Lypla2 (Acyl-protein thioesterase 2), Rattus norvegicus

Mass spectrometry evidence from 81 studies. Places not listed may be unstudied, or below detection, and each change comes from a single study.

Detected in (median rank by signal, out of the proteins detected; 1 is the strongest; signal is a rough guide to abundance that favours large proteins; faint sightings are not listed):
- cortical neurons | rank 710 of 4700 (1 study)
- medial prefrontal cortex | rank 780 of 4500 (1 study)
- thymus | rank 790 of 3800 (1 study)
- cerebellar white matter | rank 900 of 4900 (1 study)
- nucleus accumbens | rank 1100 of 5900 (2 studies, 530 to 1600)
- frontal cortex | rank 1100 of 5800 (2 studies, 540 to 1700)
- hippocampus | rank 970 of 4200 (10 studies, middle half 910 to 1100)
- lung | rank 1100 of 5100 (3 studies, 1000 to 2500)
- spinal dorsal horn | rank 640 of 1700 (1 study)
- spleen | rank 810 of 2600 (1 study)
- brain | rank 960 of 3200 (9 studies, middle half 840 to 1400)
- oligodendrocyte precursor cells | rank 1000 of 3400 (1 study)
- submandibular gland | rank 1200 of 4700 (1 study)
- cerebellum molecular layer | rank 1200 of 5100 (1 study)
- INS-1 832/13 cells | rank 990 of 3200 (1 study)
- heart | rank 1200 of 4300 (8 studies, middle half 1000 to 1800)
- NR8383 cells | rank 1400 of 6000 (1 study)
- neocortex | rank 1000 of 3300 (1 study)
- ovary | rank 920 of 2400 (1 study)
- colon | rank 840 of 1800 (1 study)
- heart left ventricle | rank 1100 of 3300 (3 studies, 570 to 1800)
- bone marrow mesenchymal stromal cells | rank 1800 of 7300 (1 study)
- primary hepatocytes | rank 980 of 2200 (1 study)
- right ventricle | rank 1600 of 5300 (1 study)
- cardiomyocytes | rank 1300 of 3500 (2 studies, 1100 to 1500)
- kidney | rank 1400 of 4000 (6 studies, 1100 to 1700)
- PC12 cells | rank 1400 of 3600 (3 studies, 1200 to 1700)
- INS-1E cells | rank 1800 of 6300 (2 studies, 1700 to 2000)
- lateral septum | rank 1500 of 3800 (1 study)
- cerebral cortex | rank 1500 of 3900 (1 study)
- liver | rank 1300 of 3100 (12 studies, middle half 1000 to 1600)
- spinal cord | rank 1800 of 5500 (4 studies, 1400 to 2000)
- trigeminal ganglion | rank 1700 of 4800 (1 study)
- right atrium | rank 1900 of 5700 (1 study)
- left ventricle | rank 1900 of 5400 (1 study)
- medial amygdala | rank 1800 of 4500 (1 study)
- skeletal muscle | rank 1300 of 2600 (2 studies, 1000 to 1700)
- RCS cells | rank 1500 of 3400 (1 study)
- left atrium | rank 2000 of 5600 (1 study)
- visual cortex | rank 1200 of 1900 (1 study)
- cardiac fibroblasts | rank 1500 of 2800 (1 study)
- glomerulus | rank 2200 of 6200 (1 study)
- neurointermediate lobe of pituitary | rank 2400 of 7400 (2 studies, 2100 to 2800)
- heart ventricle | rank 1300 of 2100 (1 study)
- kidney tubules | rank 2600 of 5900 (1 study)
- cultured neuronal cells | rank 2700 of 6300 (1 study)
- INS-1 cells | rank 2500 of 5000 (1 study)
- testis | rank 2000 of 3100 (3 studies, 1700 to 2200)
- astrocytes | rank 2500 of 3700 (1 study)
- spermatids | rank 3000 of 4200 (1 study)

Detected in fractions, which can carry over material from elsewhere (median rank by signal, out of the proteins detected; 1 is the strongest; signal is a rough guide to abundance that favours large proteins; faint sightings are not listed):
- INS-1E cells, cytoplasm | rank 1100 of 6800 (1 study)

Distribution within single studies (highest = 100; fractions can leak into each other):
- brain 100, spleen 79, liver 77, kidney 60, down to testis 23
- lung 100, kidney 70, skeletal muscle 54, testis 40
- fractions of INS-1E cells: cytoplasm 100, whole 37, nucleus 3, membranes 3

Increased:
- 7-day myotubes vs undifferentiated myoblasts [membrane-enriched fraction of rat L6 myoblast cell line differentiated into myotubes]: 1.3x (n=3)
- morphine (10 mg/kg daily, 10 days) vs saline control [liver microsomal fraction of adult male Wistar rats]: 1.6x (n=3)

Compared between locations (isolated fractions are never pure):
- synaptic vesicle fraction vs synaptosome fraction [Rattus norvegicus brain]: 3x lower (n=3)
- cytoplasm vs total lysate [Rattus norvegicus INS-1E cells]: 2x higher (n=3)
- membrane fraction vs total lysate [Rattus norvegicus INS-1E cells]: 14x lower (n=3)
- nucleus vs total lysate [Rattus norvegicus INS-1E cells]: 12x lower (n=3)
- skeletal muscle vs liver, both fresh frozen [Rattus norvegicus]: 2x lower (n=4)
- testis vs liver, both fresh frozen [Rattus norvegicus]: 2.9x lower (n=4)
- testis vs kidney [Rattus norvegicus]: 1.6x lower (n=4)
- testis vs liver [Rattus norvegicus]: 1.8x lower (n=3)